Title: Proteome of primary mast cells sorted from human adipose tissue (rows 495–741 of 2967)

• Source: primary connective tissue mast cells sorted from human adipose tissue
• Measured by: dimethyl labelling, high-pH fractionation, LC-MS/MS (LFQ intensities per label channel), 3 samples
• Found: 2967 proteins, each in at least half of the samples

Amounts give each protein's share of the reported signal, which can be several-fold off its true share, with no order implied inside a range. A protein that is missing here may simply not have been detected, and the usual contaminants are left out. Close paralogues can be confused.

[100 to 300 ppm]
AARS1 (Alanine--tRNA ligase, cytoplasmic) [P49588]; ABCC4 (ATP-binding cassette sub-family C member 4) [O15439]; ABHD10 (Palmitoyl-protein thioesterase ABHD10, mitochondrial) [Q9NUJ1]; ACOT9 (Acyl-coenzyme A thioesterase 9, mitochondrial) [Q9Y305]; AGA (N(4)-(beta-N-acetylglucosaminyl)-L-asparaginase) [P20933]; AHNAK2 (Protein AHNAK2) [Q8IVF2]; AIFM1 (Apoptosis-inducing factor 1, mitochondrial) [O95831]; ALDH16A1 (Aldehyde dehydrogenase family 16 member A1) [Q8IZ83]; ALDH6A1 (Methylmalonate-semialdehyde/malonate-semialdehyde dehydrogenase [acylating], mitochondrial) [Q02252].
AP2A1 (AP-2 complex subunit alpha-1) [O95782]; APEH (Acylamino-acid-releasing enzyme) [P13798]; APRT (Adenine phosphoribosyltransferase) [P07741]; ARCN1 (Coatomer subunit delta) [P48444]; ARHGAP18 (Rho GTPase-activating protein 18) [Q8N392]; ARPC3 (Actin-related protein 2/3 complex subunit 3) [O15145]; ATP5MG (ATP synthase F(0) complex subunit g, mitochondrial) [O75964]; ATP6V1B2 (V-type proton ATPase subunit B, brain isoform) [P21281]; B2M (Beta-2-microglobulin) [P61769].
C1QBP (Complement component 1 Q subcomponent-binding protein, mitochondrial) [Q07021]; CBR1 (Carbonyl reductase [NADPH] 1) [P16152]; CD36 (Platelet glycoprotein 4) [P16671]; CD47 (Leukocyte surface antigen CD47) [Q08722]; CDC42 (Cell division control protein 42 homolog) [P60953]; CHCHD3 (MICOS complex subunit MIC19) [Q9NX63]; CLTA (Clathrin light chain A) [P09496]; CNDP2 (Cytosolic non-specific dipeptidase) [Q96KP4]; COPB1 (Coatomer subunit beta) [P53618].
COPB2 (Coatomer subunit beta') [P35606]; COPG1 (Coatomer subunit gamma-1) [Q9Y678]; CORO1B (Coronin-1B) [Q9BR76]; CORO1C (Coronin-1C) [Q9ULV4]; CORO7 (Coronin-7) [P57737]; COX7A2 (Cytochrome c oxidase subunit 7A2, mitochondrial) [P14406]; CPPED1 (Serine/threonine-protein phosphatase CPPED1) [Q9BRF8]; CSRP1 (Cysteine and glycine-rich protein 1) [P21291]; CTSA (Lysosomal protective protein) [P10619].
CTSC (Dipeptidyl peptidase 1) [P53634]; CYB5R1 (NADH-cytochrome b5 reductase 1) [Q9UHQ9]; CYCS (Cytochrome c) [P99999]; DCXR (L-xylulose reductase) [Q7Z4W1]; DDX1 (ATP-dependent RNA helicase DDX1) [Q92499]; DEK (Protein DEK) [P35659]; DHX15 (ATP-dependent RNA helicase DHX15) [O43143]; DIAPH1 (Protein diaphanous homolog 1) [O60610]; DNASE2 (Deoxyribonuclease-2-alpha) [O00115].
DNM2 (Dynamin-2) [P50570]; DOCK11 (Dedicator of cytokinesis protein 11) [Q5JSL3]; DYNLL2 (Dynein light chain 2, cytoplasmic) [Q96FJ2]; ECHS1 (Enoyl-CoA hydratase, mitochondrial) [P30084]; ECI1 (Enoyl-CoA delta isomerase 1, mitochondrial) [P42126]; EFTUD2 (116 kDa U5 small nuclear ribonucleoprotein component) [Q15029]; EHD4 (EH domain-containing protein 4) [Q9H223]; EIF4A3 (Eukaryotic initiation factor 4A-III) [P38919]; EIF5A/EIF5AL1/EIF5A2 (Eukaryotic translation initiation factor 5A-1) [P63241].
EPHX1 (Epoxide hydrolase 1) [P07099]; EPRS1 (Bifunctional glutamate/proline--tRNA ligase) [P07814]; ERAP1 (Endoplasmic reticulum aminopeptidase 1) [Q9NZ08]; ERLIN2 (Erlin-2) [O94905]; ERP44 (Endoplasmic reticulum resident protein 44) [Q9BS26]; ESYT2 (Extended synaptotagmin-2) [A0FGR8]; EXOC8 (Exocyst complex component 8) [Q8IYI6]; FBN1 (Fibrillin-1) [P35555]; FBP1 (Fructose-1,6-bisphosphatase 1) [P09467].
FH (Fumarate hydratase, mitochondrial) [P07954]; FKBP1A (Peptidyl-prolyl cis-trans isomerase FKBP1A) [P62942]; FKBP2 (Peptidyl-prolyl cis-trans isomerase FKBP2) [P26885]; FLOT1 (Flotillin-1) [O75955]; FLOT2 (Flotillin-2) [Q14254]; FTL (Ferritin light chain) [P02792]; G6PD (Glucose-6-phosphate 1-dehydrogenase) [P11413]; GMFG (Glia maturation factor gamma) [O60234]; GNA13 (Guanine nucleotide-binding protein subunit alpha-13) [Q14344].
GNAI1 (Guanine nucleotide-binding protein G(i) subunit alpha-1) [P63096]; GNAI3 (Guanine nucleotide-binding protein G(i) subunit alpha-3) [P08754]; GNAQ (Guanine nucleotide-binding protein G(q) subunit alpha) [P50148]; GNPDA1 (Glucosamine-6-phosphate deaminase 1) [P46926]; GPD2 (Glycerol-3-phosphate dehydrogenase, mitochondrial) [P43304]; GRB2 (Growth factor receptor-bound protein 2) [P62993]; GRHPR (Glyoxylate reductase/hydroxypyruvate reductase) [Q9UBQ7]; GSS (Glutathione synthetase) [P48637]; GSTM1 (Glutathione S-transferase Mu 1) [P09488].
H1-10 (Histone H1.10) [Q92522]; H6PD (GDH/6PGL endoplasmic bifunctional protein) [O95479]; HADH (Hydroxyacyl-coenzyme A dehydrogenase, mitochondrial) [Q16836]; HIBCH (3-hydroxyisobutyryl-CoA hydrolase, mitochondrial) [Q6NVY1]; HINT1 (Adenosine 5'-monophosphoramidase HINT1) [P49773]; HLA-A (HLA class I histocompatibility antigen, A alpha chain) [P04439]; HMGB2 (High mobility group protein B2) [P26583]; HNRNPF (Heterogeneous nuclear ribonucleoprotein F) [P52597]; HNRNPH3 (Heterogeneous nuclear ribonucleoprotein H3) [P31942].
HNRNPR (Heterogeneous nuclear ribonucleoprotein R) [O43390]; HPRT1 (Hypoxanthine-guanine phosphoribosyltransferase) [P00492]; HSD17B11 (Estradiol 17-beta-dehydrogenase 11) [Q8NBQ5]; HSD17B12 (Very-long-chain 3-oxoacyl-CoA reductase) [Q53GQ0]; HYOU1 (Hypoxia up-regulated protein 1) [Q9Y4L1]; IARS2 (Isoleucine--tRNA ligase, mitochondrial) [Q9NSE4]; IFI16 (Gamma-interferon-inducible protein 16) [Q16666]; ILF2 (Interleukin enhancer-binding factor 2) [Q12905]; IMPA1 (Inositol monophosphatase 1) [P29218].
IST1 (IST1 homolog) [P53990]; ITGA3 (Integrin alpha-3) [P26006]; KIF5B (Kinesin-1 heavy chain) [P33176]; KTN1 (Kinectin) [Q86UP2]; L1CAM (Neural cell adhesion molecule L1) [P32004]; LAMTOR1 (Ragulator complex protein LAMTOR1) [Q6IAA8]; LAP3 (Cytosol aminopeptidase) [P28838]; LNPEP (Leucyl-cystinyl aminopeptidase) [Q9UIQ6]; LRRFIP1 (Leucine-rich repeat flightless-interacting protein 1) [Q32MZ4].
LSS (Lanosterol synthase) [P48449]; LTF (Lactotransferrin) [P02788]; MAPK1 (Mitogen-activated protein kinase 1) [P28482]; MAT2A (S-adenosylmethionine synthase isoform type-2) [P31153]; MATR3 (Matrin-3) [P43243]; MSRA (Mitochondrial peptide methionine sulfoxide reductase) [Q9UJ68]; MTAP (S-methyl-5'-thioadenosine phosphorylase) [Q13126]; MTCH2 (Mitochondrial carrier homolog 2) [Q9Y6C9]; MVP (Major vault protein) [Q14764].
MYADM (Myeloid-associated differentiation marker) [Q96S97]; MYO1D (Unconventional myosin-Id) [O94832]; MYO1G (Unconventional myosin-Ig) [B0I1T2]; NAP1L1 (Nucleosome assembly protein 1-like 1) [P55209]; NDRG2 (Protein NDRG2) [Q9UN36]; NDUFA4 (Cytochrome c oxidase subunit NDUFA4) [O00483]; NDUFS1 (NADH-ubiquinone oxidoreductase 75 kDa subunit, mitochondrial) [P28331]; NIPSNAP3A (Protein NipSnap homolog 3A) [Q9UFN0]; NME2P1 (Putative nucleoside diphosphate kinase) [O60361].
NME3 (Nucleoside diphosphate kinase 3) [Q13232]; NPEPPS (Puromycin-sensitive aminopeptidase) [P55786]; NUCB1 (Nucleobindin-1) [Q02818]; NUCB2 (Nucleobindin-2) [P80303]; OSBP (Oxysterol-binding protein 1) [P22059]; PA2G4 (Proliferation-associated protein 2G4) [Q9UQ80]; PADI2 (Protein-arginine deiminase type-2) [Q9Y2J8]; PAFAH1B1 (Platelet-activating factor acetylhydrolase IB subunit beta) [P43034]; PAFAH1B3 (Platelet-activating factor acetylhydrolase IB subunit alpha1) [Q15102].
PCBP2 (Poly(rC)-binding protein 2) [Q15366]; PCMT1 (Protein-L-isoaspartate(D-aspartate) O-methyltransferase) [P22061]; PDCD4 (Programmed cell death protein 4) [Q53EL6]; PDHB (Pyruvate dehydrogenase E1 component subunit beta, mitochondrial) [P11177]; PI4K2A (Phosphatidylinositol 4-kinase type 2-alpha) [Q9BTU6]; PIP4K2A (Phosphatidylinositol 5-phosphate 4-kinase type-2 alpha) [P48426]; PLCG2 (1-phosphatidylinositol 4,5-bisphosphate phosphodiesterase gamma-2) [P16885]; PLIN3 (Perilipin-3) [O60664]; PPP1CA (Serine/threonine-protein phosphatase PP1-alpha catalytic subunit) [P62136].
PPP3R1 (Calcineurin subunit B type 1) [P63098]; PRKACB (cAMP-dependent protein kinase catalytic subunit beta) [P22694]; PRKCB (Protein kinase C beta type) [P05771]; PRPF40A (Pre-mRNA-processing factor 40 homolog A) [O75400]; PRPF8 (Pre-mRNA-processing-splicing factor 8) [Q6P2Q9]; PRPS1 (Ribose-phosphate pyrophosphokinase 1) [P60891]; PSMA1 (Proteasome subunit alpha type-1) [P25786]; PSMA5 (Proteasome subunit alpha type-5) [P28066]; PSMB1 (Proteasome subunit beta type-1) [P20618].
PSMB2 (Proteasome subunit beta type-2) [P49721]; PSMB4 (Proteasome subunit beta type-4) [P28070]; PSMC2 (26S proteasome regulatory subunit 7) [P35998]; PSMD2 (26S proteasome non-ATPase regulatory subunit 2) [Q13200]; PSMD3 (26S proteasome non-ATPase regulatory subunit 3) [O43242]; PSME2 (Proteasome activator complex subunit 2) [Q9UL46]; PTBP1 (Polypyrimidine tract-binding protein 1) [P26599]; PTER (N-acetyltaurine hydrolase) [Q96BW5]; PTGES3 (Prostaglandin E synthase 3) [Q15185].
PYCARD (Apoptosis-associated speck-like protein containing a CARD) [Q9ULZ3]; PYGB (Glycogen phosphorylase, brain form) [P11216]; PYGL (Glycogen phosphorylase, liver form) [P06737]; QKI (KH domain-containing RNA-binding protein QKI) [Q96PU8]; RAB10 (Ras-related protein Rab-10) [P61026]; RAB29 (Ras-related protein Rab-7L1) [O14966]; RAB3D (Ras-related protein Rab-3D) [O95716]; RAB8A (Ras-related protein Rab-8A) [P61006]; RAD50 (DNA repair protein RAD50) [Q92878].
RALB (Ras-related protein Ral-B) [P11234]; RALY (RNA-binding protein Raly) [Q9UKM9]; RANBP1 (Ran-specific GTPase-activating protein) [P43487]; RBMX (RNA-binding motif protein, X chromosome) [P38159]; RCC2 (Protein RCC2) [Q9P258]; REEP5 (Receptor expression-enhancing protein 5) [Q00765]; RPL11 (Large ribosomal subunit protein uL5) [P62913]; RPL13 (Large ribosomal subunit protein eL13) [P26373]; RPL22 (Large ribosomal subunit protein eL22) [P35268].
RPL27A (Large ribosomal subunit protein uL15) [P46776]; RPL28 (Large ribosomal subunit protein eL28) [P46779]; RPL3 (Large ribosomal subunit protein uL3) [P39023]; RPL5 (Large ribosomal subunit protein uL18) [P46777]; RPL6 (Large ribosomal subunit protein eL6) [Q02878]; RPS16 (Small ribosomal subunit protein uS9) [P62249]; RPS19 (Small ribosomal subunit protein eS19) [P39019]; RPS25 (Small ribosomal subunit protein eS25) [P62851]; RPS5 (Small ribosomal subunit protein uS7) [P46782].
RPS8 (Small ribosomal subunit protein eS8) [P62241]; RUVBL2 (RuvB-like 2) [Q9Y230]; SARS1 (Serine--tRNA ligase, cytoplasmic) [P49591]; SDHB (Succinate dehydrogenase [ubiquinone] iron-sulfur subunit, mitochondrial) [P21912]; SEC31A (Protein transport protein Sec31A) [O94979]; SEC61A1/SEC61A2 (Protein transport protein Sec61 subunit alpha isoform 1) [P61619]; SELENBP1 (Methanethiol oxidase) [Q13228]; SERPINB8 (Serpin B8) [P50452]; SF3B3 (Splicing factor 3B subunit 3) [Q15393].
SH3BGRL (Adapter SH3BGRL) [O75368]; SH3BGRL3 (SH3 domain-binding glutamic acid-rich-like protein 3) [Q9H299]; SH3KBP1 (SH3 domain-containing kinase-binding protein 1) [Q96B97]; SLC25A20 (Mitochondrial carnitine/acylcarnitine carrier protein) [O43772]; SLC44A1 (Choline transporter-like protein 1) [Q8WWI5]; SLFN5 (Schlafen family member 5) [Q08AF3]; SNRNP200 (U5 small nuclear ribonucleoprotein 200 kDa helicase) [O75643]; SNRPD2 (Small nuclear ribonucleoprotein Sm D2) [P62316]; SNU13 (NHP2-like protein 1) [P55769].
SNX2 (Sorting nexin-2) [O60749]; SRRT (Serrate RNA effector molecule homolog) [Q9BXP5]; SRSF1 (Serine/arginine-rich splicing factor 1) [Q07955]; SRSF3 (Serine/arginine-rich splicing factor 3) [P84103]; SRSF7 (Serine/arginine-rich splicing factor 7) [Q16629]; STING1 (Stimulator of interferon genes protein) [Q86WV6]; STOM (Stomatin) [P27105]; STT3A (Dolichyl-diphosphooligosaccharide--protein glycosyltransferase subunit STT3A) [P46977]; STX7 (Syntaxin-7) [O15400].
STXBP5 (Syntaxin-binding protein 5) [Q5T5C0]; SUB1 (Activated RNA polymerase II transcriptional coactivator p15) [P53999]; SUCLG1 (Succinate--CoA ligase [ADP/GDP-forming] subunit alpha, mitochondrial) [P53597]; SUCLG2 (Succinate--CoA ligase [GDP-forming] subunit beta, mitochondrial) [Q96I99]; SYTL3 (Synaptotagmin-like protein 3) [Q4VX76]; TMED9 (Transmembrane emp24 domain-containing protein 9) [Q9BVK6]; TMEM43 (Transmembrane protein 43) [Q9BTV4]; TMOD3 (Tropomodulin-3) [Q9NYL9]; TMPO (Lamina-associated polypeptide 2, isoform alpha) [P42166].
TMX1 (Thioredoxin-related transmembrane protein 1) [Q9H3N1]; TOR1AIP1 (Torsin-1A-interacting protein 1) [Q5JTV8]; TPD52L2 (Tumor protein D54) [O43399]; TPP1 (Tripeptidyl-peptidase 1) [O14773]; TRIM25 (E3 ubiquitin/ISG15 ligase TRIM25) [Q14258]; TRPV2 (Transient receptor potential cation channel subfamily V member 2) [Q9Y5S1]; TXNL1 (Thioredoxin-like protein 1) [O43396]; TXNRD1 (Thioredoxin reductase 1, cytoplasmic) [Q16881]; TYMP (Thymidine phosphorylase) [P19971].
UBE2I (SUMO-conjugating enzyme UBC9) [P63279]; UGGT1 (UDP-glucose:glycoprotein glucosyltransferase 1) [Q9NYU2]; UQCRFS1/UQCRFS1P1 (Cytochrome b-c1 complex subunit Rieske, mitochondrial) [P47985]; USO1 (General vesicular transport factor p115) [O60763]; USP5 (Ubiquitin carboxyl-terminal hydrolase 5) [P45974]; VAC14 (Protein VAC14 homolog) [Q08AM6]; VAMP3 (Vesicle-associated membrane protein 3) [Q15836]; VAPA (Vesicle-associated membrane protein-associated protein A) [Q9P0L0]; VAV1 (Proto-oncogene vav) [P15498].
VPS26A (Vacuolar protein sorting-associated protein 26A) [O75436]; VPS29 (Vacuolar protein sorting-associated protein 29) [Q9UBQ0]; XPO1 (Exportin-1) [O14980]; YARS1 (Tyrosine--tRNA ligase, cytoplasmic) [P54577].